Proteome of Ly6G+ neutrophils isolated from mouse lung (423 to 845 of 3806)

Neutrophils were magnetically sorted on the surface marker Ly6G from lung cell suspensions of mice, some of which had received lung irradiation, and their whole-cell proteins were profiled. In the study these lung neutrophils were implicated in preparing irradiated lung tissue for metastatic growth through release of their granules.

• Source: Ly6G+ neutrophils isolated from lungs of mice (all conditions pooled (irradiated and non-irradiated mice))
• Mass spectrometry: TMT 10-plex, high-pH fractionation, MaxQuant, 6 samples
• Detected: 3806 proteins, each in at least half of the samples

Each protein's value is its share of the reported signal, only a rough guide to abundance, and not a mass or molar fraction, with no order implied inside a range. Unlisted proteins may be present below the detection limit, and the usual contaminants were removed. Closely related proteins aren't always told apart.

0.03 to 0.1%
Acadvl [P50544]; Aldh6a1 [Q9EQ20]; Aldh9a1 [Q9JLJ2]; Ankrd44 [B2RXR6]; Anxa4 [P97429]; Arf1/Arf3/Arf2 [P84078]; Arhgef1 [Q61210]; Atp5pd [Q9DCX2]; Bin2 [D3Z6Q9]; Capg [P24452]; Ccdc88b [Q4QRL3]; Cct7 [P80313]; Cdc42 [P60766]; Cdk2 [P97377]; Ckap4 [Q8BMK4]; Cnn2 [Q08093]; Csk [P41241]; Cstb [Q62426]; Ctsh [P49935]; Cyb5r3 [Q9DCN2]; Cyfip2 [Q5SQX6]; Cyp4b1 [Q64462]; Dctn2 [Q99KJ8]; Ddb1 [Q3U1J4]; Dock8 [Q8C147].
Eef1d [A0A0R4J1L2]; Efhd2 [Q9D8Y0]; Elane [Q3UP87]; Elob [P62869]; Epb41l2 [O70318]; Eprs1 [Q8CGC7]; Fam107b [Q3TGF2]; Fgr [P14234]; Flnb [Q80X90]; Git2 [E9PVA6]; Gnb2 [P62880]; Gns [Q8BFR4]; Grb2 [Q60631]; Grn [Q544Y8]; Gsto1 [O09131]; Hadh [Q61425]; Hcfc1 [Q61191]; Hexa [P29416]; Hnrnpa1 [P49312]; Hprt1 [P00493]; Impa1 [O55023]; Kars1 [Q99MN1]; Lamp2 [P17047]; Macroh2a2 [Q8CCK0]; Mapk1 [P63085].
Mdh1 [P14152]; Mgst1 [Q91VS7]; Msra [Q9D6Y7]; Mvp [Q9EQK5]; Myl9 [Q9CQ19]; Myo1g [Q5SUA5]; Myof [Q69ZN7]; Nampt [Q99KQ4]; Npm1 [Q61937]; Oat [P29758]; Pdha1 [P35486]; Pdhb [Q9D051]; Pebp1 [P70296]; Ppid [Q9CR16]; Pram1 [Q6BCL1]; Prdx2 [Q61171]; Psma7 [Q9Z2U0]; Psmd2 [Q8VDM4]; Psmd3 [P14685]; Rab10 [P61027]; Rab3d [P35276]; Rab5c [P35278]; Rap1b [Q99JI6]; Rbbp7 [Q60973]; Rpia [P47968].
Rpl24 [Q8BP67]; Rpl3 [P27659]; Rpl5 [P47962]; Rps12 [P63323]; Rps16 [P14131]; Rps3a [P97351]; Rps4x [P62702]; Rps5 [P97461]; Ruvbl1 [P60122]; Sarnp [Q9D1J3]; Sec14l3 [Q5SQ27]; Snd1 [Q78PY7]; Snx6 [Q6P8X1]; Sqor [Q9R112]; Srsf7 [Q8BL97]; St13 [Q99L47]; Stk10 [O55098]; Tgm2 [P21981]; Tmpo [Q61033]; Top2b [Q64511]; Tpd52 [Q62393]; Tra2b [P62996]; Usp14 [Q9JMA1]; Vars1 [Q9Z1Q9]; Ywhah [P68510].

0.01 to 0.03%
Abracl [Q4KML4]; Acadm [P45952]; Acin1 [Q9JIX8]; Acot2 [Q9QYR9]; Acsl1 [P41216]; Actr1a [P61164]; Add1 [Q9QYC0]; Adk [P55264]; Adprh [P54923]; Adss1 [P28650]; Ahsa1 [Q8BK64]; Aldh1a1 [P24549]; Aldh3a2 [P47740]; Aldh3b1 [Q80VQ0]; Ampd2 [Q9DBT5]; Ampd3 [O08739]; Anp32b [Q9EST5].
Ap1b1 [O35643]; Ap2m1 [P84091]; Apaf1 [O88879]; Api5 [O35841]; Apmap [Q9D7N9]; Apobr [Q8VBT6]; Aprt [P08030]; Arcn1 [Q5XJY5]; Arhgap1 [Q5FWK3]; Arhgap4 [B1AUX5]; Arhgef6 [Q8K4I3]; Arl8a [Q8VEH3]; Arpc5 [Q9CPW4]; Arrb2 [Q91YI4]; Asah1 [Q9WV54]; Atg7 [Q9D906]; Atp5pb [Q9CQQ7].
Atp5pf [P97450]; Atp6v0d1 [P51863]; Atp6v1c1 [Q9Z1G3]; Blvra [Q9CY64]; Bzw1 [Q9CQC6]; Ca4 [Q64444]; Cacybp [Q9CXW3]; Cand1 [Q6ZQ38]; Capn2 [O08529]; Capza2 [P47754]; Cast [P51125]; Cav1 [P49817]; Cavin2 [Q63918]; Chd4 [Q6PDQ2]; Chmp4b [Q9D8B3]; Cltb [Q6IRU5]; Cmpk1 [Q9DBP5].
Cpne1 [Q8C166]; Cpt1a [P97742]; Ctbp1 [O88712]; Ctnna1 [P26231]; Ctnnd1 [E9Q8Z5]; Ctsa [P16675]; Ctsb [P10605]; Ctse [P70269]; Ctss [O70370]; Ctsz [Q9WUU7]; Cyc1 [Q9D0M3]; Cyrib [Q921M7]; Dars1 [Q922B2]; Dbnl [Q62418]; Ddx1 [Q91VR5]; Ddx17 [Q501J6]; Ddx46 [Q569Z5].
Dhrs7 [Q9CXR1]; Dlat [Q8BMF4]; Dlst [Q9D2G2]; Dnajc8 [Q6NZB0]; Dock11 [A2AF47]; Dync1li1 [Q8R1Q8]; Ear2 [P97425]; Ech1 [O35459]; Echs1 [Q8BH95]; Eci1 [P42125]; Eea1 [Q8BL66]; Eftud2 [O08810]; Eif2s2 [Q99L45]; Eif2s3x/Eif2s3y [Q9Z0N1]; Eif3a [P23116]; Eif3b [Q8JZQ9]; Eif3c [Q8R1B4].
Elavl1 [P70372]; Emilin2 [Q8K482]; Erh [P84089]; Erlin2 [Q8BFZ9]; Erp29 [P57759]; Erp44 [Q9D1Q6]; Esd [Q9R0P3]; Etf1 [Q8BWY3]; F5 [O88783]; Fabp5 [Q05816]; Farsb [Q9WUA2]; Fhl1 [P97447]; Flot1 [O08917]; Flot2 [Q60634]; Fmo1 [P50285]; Fmo5 [P97872]; Fnbp1 [Q80TY0].
Fubp1 [Q91WJ8]; Galns [Q571E4]; Gars1 [Q9CZD3]; Gatd3 [Q9D172]; Glod4 [Q9CPV4]; Gpd1l [Q3ULJ0]; Gpd2 [Q64521]; Grk2 [Q99MK8]; Gsdmd [Q9D8T2]; Gsdme [Q9Z2D3]; Gstp1 [P19157]; Gyg1 [Q9R062]; Gys1 [Q9Z1E4]; H1f3 [Q3U292]; H2-D1 [P01900]; H2ax [P27661]; Hadhb [Q99JY0].
Hars1 [Q61035]; Hmgb3 [O54879]; Hnrnpf [Q9Z2X1]; Hpcal1 [P62748]; Hsd17b4 [P51660]; Ikbkb [O88351]; Iqgap2 [Q3UQ44]; Itgal [P24063]; Itgb1 [P09055]; Ivd [Q9JHI5]; Jup [Q02257]; Kif5b [Q61768]; Krt18 [P05784]; Krt8 [P11679]; Ktn1 [Q61595]; Lamc1 [P02468]; Lap3 [Q9CPY7].
Ldhb [P16125]; Lgals1 [P16045]; Lims1 [Q99JW4]; Lman2 [Q9DBH5]; Lrg1 [Q91XL1]; Lrrc59 [Q922Q8]; Lrrfip1 [Q3UZ39]; Macf1 [Q9QXZ0]; Manf [Q9CXI5]; Maoa [Q64133]; Maob [Q8BW75]; Map2k1 [P31938]; Map4 [P27546]; Mapk14 [P47811]; Mapk3 [Q63844]; Mapkapk3 [Q3UMW7]; Marcks [P26645].
Matr3 [Q8K310]; Mical1 [Q8VDP3]; Mki67 [E9PVX6]; Mlec [Q6ZQI3]; Msrb1 [Q9JLC3]; Mta2 [Q9R190]; Mtf2 [Q02395]; Mthfd1 [Q922D8]; Myl1 [P05977]; Mylk [Q6PDN3]; Myo18a [Q9JMH9]; Myo1d [Q5SYD0]; Nckap1l [Q8K1X4]; Ndufs1 [Q91VD9]; Nherf1 [P70441]; Nomo1 [Q6GQT9]; Nop56 [Q9D6Z1].
Npc2 [Q9Z0J0]; Nsf [P46460]; Nup210 [Q9QY81]; Nup93 [Q8BJ71]; Otub1 [Q7TQI3]; Oxct1 [Q9D0K2]; Pafah1b1 [P63005]; Pak2 [Q8CIN4]; Pc [Q05920]; Pcbp2 [B2M1R7]; Pde2a [Q922S4]; Pdlim1 [O70400]; Pds5a [Q6A026]; Pfkfb4 [Q6DTY7]; Pgm2 [Q7TSV4]; Phb2 [O35129]; Picalm [Q7M6Y3].
Pitpna [P53810]; Pkn1 [P70268]; Plek [Q9JHK5]; Plekho2 [Q8K124]; Plin3 [Q9DBG5]; Ppp1r12a [Q9DBR7]; Ppp2ca [P63330]; Ppp6c [Q9CQR6]; Prdx3 [P20108]; Prep [Q9QUR6]; Prkar1a [Q9DBC7]; Prkcb [P68404]; Prkcsh [O08795]; Prpf19 [Q99KP6]; Prpf40a [Q9R1C7]; Psma3 [O70435]; Psma4 [Q9R1P0].
Psmb3 [Q9R1P1]; Psmb8 [P28063]; Psmb9 [P28076]; Psmc1 [P62192]; Psmc2 [P46471]; Psmc4 [P54775]; Psmc5 [P62196]; Psmc6 [P62334]; Psmd1 [Q3TXS7]; Psmd11 [Q8BG32]; Psmd13 [Q9WVJ2]; Psmd6 [Q99JI4]; Ptges3 [Q9R0Q7]; Ptk2b [Q9QVP9]; Ptpa [P58389]; Rab14 [Q91V41]; Rad23b [P54728].
Raly [Q64012]; Ranbp2 [Q9ERU9]; Rap2c/Rap2a [Q8BU31]; Rars1 [Q9D0I9]; Rbm14 [Q8C2Q3]; Rcc2 [Q8BK67]; Rdh12 [Q8BYK4]; Retnlg [Q8K426]; Rpl10a [P53026]; Rpl26 [P61255]; Rpl27a [P14115]; Rpl28 [P41105]; Rpl30 [P62889]; Rpl37 [Q9D823]; Rpl4 [Q9D8E6]; Rpl7a [P12970]; Rplp2 [P99027].
Rps11 [P62281]; Rps19 [Q9CZX8]; Rps20 [P60867]; Rps29 [P62274]; Rps6 [P62754]; Rps8 [P62242]; Rps9 [Q6ZWN5]; Rpsa [P14206]; Rsf1 [E9PWW9]; RtcA [Q9D7H3]; Rtcb [Q99LF4]; Ruvbl2 [Q9WTM5]; Sacm1l [Q9EP69]; Sae1 [Q9R1T2]; Safb [D3YXK2]; Sap18 [O55128]; Sars1 [P26638].
Scp2 [P32020]; Sdhb [Q9CQA3]; Septin5 [Q9Z2Q6]; Septin7 [O55131]; Serpinb6 [Q60854]; Set [Q9EQU5]; Sf3a1 [Q8K4Z5]; Sf3a3 [Q9D554]; Sf3b1 [Q99NB9]; Sf3b2 [Q3UJB0]; Sfxn3 [Q91V61]; Sgpl1 [Q8R0X7]; Sh3bgrl [Q9JJU8]; Sh3bgrl3 [Q91VW3]; Sh3glb1 [Q9JK48]; Slc25a11 [Q9CR62]; Slc25a12 [Q8BH59].
Slc25a24 [Q8BMD8]; Smarcc2 [Q6PDG5]; Smc2 [Q8CG48]; Snrpd3 [P62320]; Snx12 [O70493]; Snx2 [Q9CWK8]; Snx5 [Q9D8U8]; Sod1 [P08228]; Sod2 [P09671]; Srrt [Q99MR6]; Srsf3 [P84104]; Srsf6 [Q3TWW8]; Stat1 [P42225]; Stfa2 [P35174]; Stom [P54116]; Stt3a [P46978]; Suclg2 [Q9Z2I8].
Svil [Q8K4L3]; Syncrip [Q7TMK9]; Syne2 [Q6ZWQ0]; Tars1 [Q9D0R2]; Tcn2 [O88968]; Tjp1 [P39447]; Tmt1a [Q5K4Q9]; Tns1 [E9Q0S6]; Top1 [Q04750]; Top2a [Q01320]; Tpm2 [P58774]; Tpm4 [Q6IRU2]; Tppp3 [Q9CRB6]; Tpt1 [P63028]; Tspan8 [Q8R3G9]; Tst [P52196]; Ttn [A2ASS6].
Txnl1 [Q8CDN6]; Txnrd1 [Q9JMH6]; U2af2 [P26369]; Uap1l1 [Q3TW96]; Uba2 [Q9Z1F9]; Ube2n [P61089]; Uqcrc1 [Q9CZ13]; Uqcrc2 [Q9DB77]; Vapb [Q9QY76]; Vav1 [P27870]; Vps35 [Q9EQH3]; Vrk1 [Q80X41]; Vwa5a [Q99KC8]; Wasf2 [Q8BH43]; Xpo1 [Q6P5F9]; Ywhag [P61982]; Zyx [Q62523].